# FDXR, ferredoxin reductase in Equus caballus

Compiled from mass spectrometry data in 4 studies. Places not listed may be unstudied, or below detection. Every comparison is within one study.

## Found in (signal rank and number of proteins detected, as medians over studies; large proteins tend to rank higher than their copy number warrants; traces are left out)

left atrium  no. 1900 of 3500 (2 studies, 1200 to 2700)
left ventricle  no. 2200 of 3600 (2 studies, 1800 to 2600)
right ventricle  no. 2500 of 4600 (1 study)
right atrium  no. 2800 of 4800 (1 study)
superficial digital flexor tendon  no. 3100 of 4600 (1 study)